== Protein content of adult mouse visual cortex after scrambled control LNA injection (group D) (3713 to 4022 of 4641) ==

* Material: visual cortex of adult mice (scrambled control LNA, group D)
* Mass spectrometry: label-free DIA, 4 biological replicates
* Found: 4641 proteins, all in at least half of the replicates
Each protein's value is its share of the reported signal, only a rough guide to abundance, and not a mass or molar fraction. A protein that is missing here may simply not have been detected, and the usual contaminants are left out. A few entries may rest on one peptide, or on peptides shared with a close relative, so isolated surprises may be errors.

Sirt5 (NAD-dependent protein deacylase sirtuin-5, mitochondrial): 15 ppm; Cops7b (COP9 signalosome complex subunit 7b): 15 ppm; Eif2b2 (Translation initiation factor eIF2B subunit beta): 15 ppm; Itih1 (Inter-alpha-trypsin inhibitor heavy chain H1): 15 ppm; Pdlim1 (PDZ and LIM domain protein 1): 14 ppm; Mrpl10 (Large ribosomal subunit protein uL10m): 14 ppm; Adgrl2 (Adhesion G protein-coupled receptor L2): 14 ppm; Cdc23 (Cell division cycle protein 23 homolog): 14 ppm; Phactr3 (Phosphatase and actin regulator 3): 14 ppm; Chchd7 (Coiled-coil-helix-coiled-coil-helix domain-containing protein 7): 14 ppm; Snrpb2 (U2 small nuclear ribonucleoprotein B''): 14 ppm; Lrrc8c (Volume-regulated anion channel subunit LRRC8C): 14 ppm; Fkbp15 (FK506-binding protein 15): 14 ppm.
Hmgb2 (High mobility group protein B2): 14 ppm; Ctnnbl1 (Beta-catenin-like protein 1): 14 ppm; Hikeshi (Protein Hikeshi): 14 ppm; Plpp6 (Polyisoprenoid diphosphate/phosphate phosphohydrolase PLPP6): 14 ppm; Eif2b1 (Translation initiation factor eIF2B subunit alpha): 14 ppm; Prcp (Lysosomal Pro-X carboxypeptidase): 14 ppm; Swi5 (DNA repair protein SWI5 homolog): 14 ppm; Polr2h (DNA-directed RNA polymerases I, II, and III subunit RPABC3): 14 ppm; Snapin (SNARE-associated protein Snapin): 14 ppm; Hectd3 (E3 ubiquitin-protein ligase HECTD3): 14 ppm; Evl (Ena/VASP-like protein): 14 ppm; Ift25 (Intraflagellar transport protein 25 homolog): 14 ppm; Rab11fip2 (Rab11 family-interacting protein 2): 14 ppm.
Ptprj (Receptor-type tyrosine-protein phosphatase eta): 14 ppm; Ptdss2 (Phosphatidylserine synthase 2): 14 ppm; Slc20a2 (Sodium-dependent phosphate transporter 2): 14 ppm; Grm1 (Metabotropic glutamate receptor 1): 14 ppm; Znf512 (Zinc finger protein 512): 14 ppm; Rmc1 (Regulator of MON1-CCZ1 complex): 14 ppm; Tmx1 (Thioredoxin-related transmembrane protein 1): 14 ppm; Chmp7 (Charged multivesicular body protein 7): 14 ppm; Lmcd1 (LIM and cysteine-rich domains protein 1): 14 ppm; Mlip (Muscular LMNA-interacting protein): 14 ppm; Smap (Small acidic protein): 14 ppm; Mtpap (Poly(A) RNA polymerase, mitochondrial): 14 ppm; Cuedc2 (CUE domain-containing protein 2): 14 ppm.
Arl2 (ADP-ribosylation factor-like protein 2): 14 ppm; Mrpl1 (Large ribosomal subunit protein uL1m): 14 ppm; Cnot2 (CCR4-NOT transcription complex subunit 2): 14 ppm; Msi1 (RNA-binding protein Musashi homolog 1): 14 ppm, detected in 2 of 4; Lsm14b (Protein LSM14 homolog B): 14 ppm; Sel1l (Protein sel-1 homolog 1): 14 ppm; Ythdf1 (YTH domain-containing family protein 1): 14 ppm; Acbd5 (Acyl-CoA-binding domain-containing protein 5): 14 ppm; Nup155 (Nuclear pore complex protein Nup155): 14 ppm; Atp2c1 (Calcium-transporting ATPase type 2C member 1): 14 ppm; Scrn2 (Secernin-2): 14 ppm; Arfgap3 (ADP-ribosylation factor GTPase-activating protein 3): 14 ppm; Ilvbl (2-hydroxyacyl-CoA lyase 2): 14 ppm.
Tmem163 (Transmembrane protein 163): 14 ppm; Cdc5l (Cell division cycle 5-like protein): 14 ppm; Mgrn1 (E3 ubiquitin-protein ligase MGRN1): 14 ppm; Nptx2 (Neuronal pentraxin-2): 14 ppm; Usp8 (Ubiquitin carboxyl-terminal hydrolase 8): 14 ppm; Spata2l (Spermatogenesis-associated protein 2-like protein): 14 ppm; P03987 (Ig gamma-3 chain C region): 14 ppm, detected in 3 of 4; Sec11c (Signal peptidase complex catalytic subunit SEC11C): 14 ppm; Aif1 (Allograft inflammatory factor 1): 14 ppm; Triap1 (TP53-regulated inhibitor of apoptosis 1): 14 ppm; Washc1 (WASH complex subunit 1): 14 ppm; Egfr (Epidermal growth factor receptor): 14 ppm; Dag1 (Dystroglycan 1): 14 ppm.
Rtn4ip1 (NAD(P)H oxidoreductase RTN4IP1, mitochondrial): 14 ppm; S100a10 (Protein S100-A10): 14 ppm; Map2k7 (Dual specificity mitogen-activated protein kinase kinase 7): 14 ppm; Slc25a40 (Mitochondrial glutathione transporter SLC25A40): 14 ppm; Ctps2 (CTP synthase 2): 14 ppm; Gale (UDP-glucose 4-epimerase): 14 ppm; Cyp2d26 (Cytochrome P450 2D26): 14 ppm; Vps36 (Vacuolar protein-sorting-associated protein 36): 14 ppm; Mrps11 (Small ribosomal subunit protein uS11m): 14 ppm; Tlcd4 (TLC domain-containing protein 4): 14 ppm; Ntng1 (Netrin-G1): 14 ppm; Ppp1r12b (Protein phosphatase 1 regulatory subunit 12B): 14 ppm; Ppm1l (Protein phosphatase 1L): 14 ppm.
Ptp4a2 (Protein tyrosine phosphatase type IVA 2): 14 ppm; Hspa13 (Heat shock 70 kDa protein 13): 14 ppm; Agpat4 (1-acyl-sn-glycerol-3-phosphate acyltransferase delta): 14 ppm; Smarcd1 (SWI/SNF-related matrix-associated actin-dependent regulator of chromatin subfamily D member 1): 14 ppm; Jph3 (Junctophilin-3): 14 ppm; Elmod1 (ELMO domain-containing protein 1): 14 ppm; Htatsf1 (17S U2 SnRNP complex component HTATSF1): 14 ppm; Mest (Mesoderm-specific transcript protein): 14 ppm; Arhgap5 (Rho GTPase-activating protein 5): 14 ppm; Chac2 (Putative glutathione-specific gamma-glutamylcyclotransferase 2): 14 ppm; Eif5b (Eukaryotic translation initiation factor 5B): 14 ppm; Iqgap1 (Ras GTPase-activating-like protein IQGAP1): 14 ppm; Cacnb1 (Voltage-dependent L-type calcium channel subunit beta-1): 13 ppm.
Gpr162 (Probable G-protein coupled receptor 162): 13 ppm; Sf3b4 (Splicing factor 3B subunit 4): 13 ppm; Ankrd63 (Ankyrin repeat domain-containing protein 63): 13 ppm; Ubqln4 (Ubiquilin-4): 13 ppm; Crot (Peroxisomal carnitine O-octanoyltransferase): 13 ppm; Satb1 (DNA-binding protein SATB1): 13 ppm; Lrrc75a (Leucine-rich repeat-containing protein 75A): 13 ppm; Cntn3 (Contactin-3): 13 ppm; Ppig (Peptidyl-prolyl cis-trans isomerase G): 13 ppm; Selenow (Selenoprotein W): 13 ppm; Pkn1 (Serine/threonine-protein kinase N1): 13 ppm; Cul4a (Cullin-4A): 13 ppm; Vwa1 (von Willebrand factor A domain-containing protein 1): 13 ppm.
Penk (Proenkephalin-A): 13 ppm; Pacsin3 (Protein kinase C and casein kinase II substrate protein 3): 13 ppm; Eif2b5 (Translation initiation factor eIF2B subunit epsilon): 13 ppm; Sycp3 (Synaptonemal complex protein 3): 13 ppm; Dek (Protein DEK): 13 ppm; Nck1 (SH2/SH3 adapter protein Nck1): 13 ppm; Mrpl3 (Large ribosomal subunit protein uL3m): 13 ppm; Tsc1 (Hamartin): 13 ppm; Bcas2 (Pre-mRNA-splicing factor SPF27): 13 ppm; Gfpt1 (Glutamine--fructose-6-phosphate aminotransferase [isomerizing] 1): 13 ppm; Atg2b (Autophagy-related protein 2 homolog B): 13 ppm; Grik2 (Glutamate receptor ionotropic, kainate 2): 13 ppm; Pir (Pirin): 13 ppm.
Fam3c (Protein FAM3C): 13 ppm; Anln (Anillin): 13 ppm; Slc4a8 (Electroneutral sodium bicarbonate exchanger 1): 13 ppm; Sidt1 (SID1 transmembrane family member 1): 13 ppm; Ctsf (Cathepsin F): 13 ppm; Mcat (Malonyl-CoA-acyl carrier protein transacylase, mitochondrial): 13 ppm; Fdxr (NADPH:adrenodoxin oxidoreductase, mitochondrial): 13 ppm; Efl1 (Elongation factor-like GTPase 1): 13 ppm; Gpc6 (Glypican-6): 13 ppm; Zwint (Outer kinetochore KNL1 complex subunit ZWINT): 13 ppm; Rcan2 (Calcipressin-2): 13 ppm; Stat1 (Signal transducer and activator of transcription 1): 13 ppm; Slc12a9 (Solute carrier family 12 member 9): 13 ppm.
Tbcd (Tubulin-specific chaperone D): 13 ppm; Xdh (Xanthine dehydrogenase/oxidase): 13 ppm; Wbp11 (WW domain-binding protein 11): 13 ppm; Dkk3 (Dickkopf-related protein 3): 13 ppm; Grik3 (Glutamate receptor ionotropic, kainate 3): 13 ppm; Lgmn (Legumain): 13 ppm; Fntb (Protein farnesyltransferase subunit beta): 13 ppm; Rab2b (Ras-related protein Rab-2B): 13 ppm; Hdgfl2 (Hepatoma-derived growth factor-related protein 2): 13 ppm; Limch1 (LIM and calponin homology domains-containing protein 1): 13 ppm; Rhot2 (Mitochondrial Rho GTPase 2): 13 ppm; Mms19 (MMS19 nucleotide excision repair protein homolog): 13 ppm; Cfh (Complement factor H): 13 ppm.
Commd5 (COMM domain-containing protein 5): 13 ppm; Gjc3 (Gap junction gamma-3 protein): 13 ppm; Chkb (Choline/ethanolamine kinase): 13 ppm; Stk38l (Serine/threonine-protein kinase 38-like): 13 ppm; Adhfe1 (Hydroxyacid-oxoacid transhydrogenase, mitochondrial): 13 ppm; Arhgap25 (Rho GTPase-activating protein 25): 13 ppm; Gpc4 (Glypican-4): 13 ppm; Kcnj9 (G protein-activated inward rectifier potassium channel 3): 13 ppm; Dnajb14 (DnaJ homolog subfamily B member 14): 13 ppm; Rnf126 (E3 ubiquitin-protein ligase RNF126): 13 ppm; Ddx42 (ATP-dependent RNA helicase DDX42): 13 ppm; Commd9 (COMM domain-containing protein 9): 13 ppm; Npl (N-acetylneuraminate lyase): 13 ppm.
Adarb1 (Double-stranded RNA-specific editase 1): 13 ppm; Mlycd (Malonyl-CoA decarboxylase, mitochondrial): 13 ppm; Gsdme (Gasdermin-E): 13 ppm; Xpnpep3 (Xaa-Pro aminopeptidase 3): 13 ppm, detected in 3 of 4; Asic1 (Acid-sensing ion channel 1): 13 ppm; Ube2g1 (Ubiquitin-conjugating enzyme E2 G1): 13 ppm, detected in 3 of 4; Bag3 (BAG family molecular chaperone regulator 3): 13 ppm; Elp3 (Elongator complex protein 3): 13 ppm; Nqo1 (NAD(P)H dehydrogenase [quinone] 1): 13 ppm, detected in 3 of 4; Cntnap4 (Contactin-associated protein-like 4): 13 ppm; Tpbg (Trophoblast glycoprotein): 13 ppm; Mrs2 (Magnesium transporter MRS2 homolog, mitochondrial): 13 ppm; Plekhb1 (Pleckstrin homology domain-containing family B member 1): 13 ppm.
S100a11 (Protein S100-A11): 13 ppm; Anpep (Aminopeptidase N): 13 ppm; Nlrx1 (NLR family member X1): 13 ppm; Syap1 (Synapse-associated protein 1): 12 ppm; Mrpl11 (Large ribosomal subunit protein uL11m): 12 ppm; Nudt16l1 (Tudor-interacting repair regulator protein): 12 ppm; Mta2 (Metastasis-associated protein MTA2): 12 ppm; Ica1 (Islet cell autoantigen 1): 12 ppm; Ubxn7 (UBX domain-containing protein 7): 12 ppm; Castor2 (Cytosolic arginine sensor for mTORC1 subunit 2): 12 ppm; Chd4 (Chromodomain-helicase-DNA-binding protein 4): 12 ppm; Fhip1b (FHF complex subunit HOOK-interacting protein 1B): 12 ppm; Abraxas2 (BRISC complex subunit Abraxas 2): 12 ppm.
Akap10 (A-kinase anchor protein 10, mitochondrial): 12 ppm; Tspyl4 (Testis-specific Y-encoded-like protein 4): 12 ppm; Cox7a2l (Cytochrome c oxidase subunit 7A2-like, mitochondrial): 12 ppm; Xrn2 (5'-3' exoribonuclease 2): 12 ppm; Ehbp1 (EH domain-binding protein 1): 12 ppm; As3mt (Arsenite methyltransferase): 12 ppm; Tbk1 (Serine/threonine-protein kinase TBK1): 12 ppm; Mtatp6 (ATP synthase F(0) complex subunit a): 12 ppm; Clptm1l (Lipid scramblase CLPTM1L): 12 ppm; Zdhhc5 (Palmitoyltransferase ZDHHC5): 12 ppm; Abl2 (Tyrosine-protein kinase ABL2): 12 ppm; Kcnc2 (Voltage-gated potassium channel KCNC2): 12 ppm; Dyrk1a (Dual specificity tyrosine-phosphorylation-regulated kinase 1A): 12 ppm.
Bltp3b (Bridge-like lipid transfer protein family member 3B): 12 ppm; Ptpmt1 (Phosphatidylglycerophosphatase and protein-tyrosine phosphatase 1): 12 ppm; Ncbp1 (Nuclear cap-binding protein subunit 1): 12 ppm; Cnbp (CCHC-type zinc finger nucleic acid binding protein): 12 ppm; Sh2b1 (SH2B adapter protein 1): 12 ppm; Haghl (Hydroxyacylglutathione hydrolase-like protein): 12 ppm; Mrpl38 (Large ribosomal subunit protein mL38): 12 ppm; Gopc (Golgi-associated PDZ and coiled-coil motif-containing protein): 12 ppm; Ptpn5 (Tyrosine-protein phosphatase non-receptor type 5): 12 ppm; Tex2 (Testis-expressed protein 2): 12 ppm; Mllt11 (Protein AF1q): 12 ppm; Gar1 (H/ACA ribonucleoprotein complex subunit 1): 12 ppm; Pofut1 (GDP-fucose protein O-fucosyltransferase 1): 12 ppm, detected in 3 of 4.
Ppp1r13b (Apoptosis-stimulating of p53 protein 1): 12 ppm; Fam91a1 (Protein FAM91A1): 12 ppm; Lhpp (Phospholysine phosphohistidine inorganic pyrophosphate phosphatase): 12 ppm; Mrpl43 (Large ribosomal subunit protein mL43): 12 ppm; Arf2 (ADP-ribosylation factor 2): 12 ppm; Snx16 (Sorting nexin-16): 12 ppm; Elmo1 (Engulfment and cell motility protein 1): 12 ppm; Scfd2 (Sec1 family domain-containing protein 2): 12 ppm; Ppie (Peptidyl-prolyl cis-trans isomerase E): 12 ppm; Ankh (Mineralization regulator ANKH): 12 ppm; Syt11 (Synaptotagmin-11): 12 ppm; Slc4a7 (Sodium bicarbonate cotransporter 3): 12 ppm; Gstt1 (Glutathione S-transferase theta-1): 12 ppm.
Skic8 (Superkiller complex protein 8): 12 ppm; Mrps31 (Small ribosomal subunit protein mS31): 12 ppm; Lynx1 (Ly-6/neurotoxin-like protein 1): 12 ppm; Cryzl2 (Quinone oxidoreductase-like protein 2): 12 ppm; Cox15 (Heme A synthase COX15): 12 ppm; Prrc1 (Protein PRRC1): 12 ppm; Naa25 (N-alpha-acetyltransferase 25, NatB auxiliary subunit): 12 ppm; Tmem38a (Trimeric intracellular cation channel type A): 12 ppm; Ripor1 (Rho family-interacting cell polarization regulator 1): 12 ppm; Mrps18a (Large ribosomal subunit protein mL66): 12 ppm; Tmem263 (Transmembrane protein 263): 12 ppm; Lzts1 (Leucine zipper putative tumor suppressor 1): 12 ppm; Mrps10 (Small ribosomal subunit protein uS10m): 12 ppm.
Inpp5f (Phosphatidylinositide phosphatase SAC2): 12 ppm; Tnpo1 (Transportin-1): 12 ppm; Mbd3 (Methyl-CpG-binding domain protein 3): 12 ppm; Uprt (Uracil phosphoribosyltransferase homolog): 12 ppm; Aftph (Aftiphilin): 12 ppm; Cd44 (CD44 antigen): 12 ppm; Spock2 (Testican-2): 12 ppm; Ppp4r4 (Serine/threonine-protein phosphatase 4 regulatory subunit 4): 12 ppm; Yme1l1 (ATP-dependent zinc metalloprotease YME1L1): 12 ppm, detected in 2 of 4; Ctnnbip1 (Beta-catenin-interacting protein 1): 12 ppm; Otud6b (Deubiquitinase OTUD6B): 12 ppm; Dolpp1 (Dolichyldiphosphatase 1): 12 ppm; Dpp7 (Dipeptidyl peptidase 2): 12 ppm.
Ostf1 (Osteoclast-stimulating factor 1): 12 ppm; Tax1bp1 (Tax1-binding protein 1 homolog): 12 ppm; Dis3l2 (DIS3-like exonuclease 2): 11 ppm; Herc4 (Probable E3 ubiquitin-protein ligase HERC4): 11 ppm; Trappc12 (Trafficking protein particle complex subunit 12): 11 ppm; Znf326 (DBIRD complex subunit ZNF326): 11 ppm; Hars2 (Histidine--tRNA ligase, mitochondrial): 11 ppm; Parva (Alpha-parvin): 11 ppm; Chrm3 (Muscarinic acetylcholine receptor M3): 11 ppm; Tesc (Calcineurin B homologous protein 3): 11 ppm; Fam98a (Protein FAM98A): 11 ppm; Daam2 (Disheveled-associated activator of morphogenesis 2): 11 ppm; Chn2 (Beta-chimaerin): 11 ppm.
Vars2 (Valine--tRNA ligase, mitochondrial): 11 ppm; Cmc1 (COX assembly mitochondrial protein homolog): 11 ppm; Diaph2 (Protein diaphanous homolog 2): 11 ppm; Smarca2 (SWI/SNF-related matrix-associated actin-dependent regulator of chromatin subfamily A member 2): 11 ppm; Lpin2 (Phosphatidate phosphatase LPIN2): 11 ppm; Rad21 (Double-strand-break repair protein rad21 homolog): 11 ppm, detected in 3 of 4; Cpt1a (Carnitine O-palmitoyltransferase 1, liver isoform): 11 ppm; Sdhaf4 (Succinate dehydrogenase assembly factor 4, mitochondrial): 11 ppm; Larp6 (La-related protein 6): 11 ppm; P01654 (Ig kappa chain V-III region PC 2880/PC 1229): 11 ppm; Zfand2b (AN1-type zinc finger protein 2B): 11 ppm; Vps37c (Vacuolar protein sorting-associated protein 37C): 11 ppm; Spcs3 (Signal peptidase complex subunit 3): 11 ppm.
Tsc2 (Tuberin): 11 ppm; Lrat (Lecithin retinol acyltransferase): 11 ppm; Acin1 (Apoptotic chromatin condensation inducer in the nucleus): 11 ppm; Elp2 (Elongator complex protein 2): 11 ppm; Ube2e2 (Ubiquitin-conjugating enzyme E2 E2): 11 ppm; Mrpl27 (Large ribosomal subunit protein bL27m): 11 ppm; Slc25a42 (Mitochondrial coenzyme A transporter SLC25A42): 11 ppm; Aldh3b1 (Aldehyde dehydrogenase family 3 member B1): 11 ppm; Hdhd5 (Haloacid dehalogenase-like hydrolase domain-containing 5): 11 ppm; Apc (Adenomatous polyposis coli protein): 11 ppm; Fbh1 (F-box DNA helicase 1): 11 ppm; Parp1 (Poly [ADP-ribose] polymerase 1): 11 ppm; Stim2 (Stromal interaction molecule 2): 11 ppm.
Bad (Bcl2-associated agonist of cell death): 11 ppm; Prune2 (Protein prune homolog 2): 11 ppm; Lama5 (Laminin subunit alpha-5): 11 ppm; Inf2 (Inverted formin-2): 11 ppm; Smdt1 (Essential MCU regulator, mitochondrial): 11 ppm; Qtrt1 (Queuine tRNA-ribosyltransferase catalytic subunit 1): 11 ppm; Tmem70 (Transmembrane protein 70, mitochondrial): 11 ppm, detected in 3 of 4; Slc4a3 (Anion exchange protein 3): 11 ppm; Vps8 (Vacuolar protein sorting-associated protein 8 homolog): 11 ppm; Tenm4 (Teneurin-4): 11 ppm; Sdcbp (Syntenin-1): 11 ppm; Znf638 (Zinc finger protein 638): 11 ppm; Kpna4 (Importin subunit alpha-3): 11 ppm.
Ldah (Lipid droplet-associated hydrolase): 11 ppm; Ubtf (Nucleolar transcription factor 1): 11 ppm; Nucb2 (Nucleobindin-2): 11 ppm; Nr3c1 (Glucocorticoid receptor): 11 ppm; Gstm2 (Glutathione S-transferase Mu 2): 11 ppm; Fam234a (Protein FAM234A): 11 ppm; Seh1l (Nucleoporin SEH1): 11 ppm; Matk (Megakaryocyte-associated tyrosine-protein kinase): 11 ppm; Grip1 (Glutamate receptor-interacting protein 1): 11 ppm; Sf3a2 (Splicing factor 3A subunit 2): 11 ppm; Sec63 (Translocation protein SEC63 homolog): 11 ppm.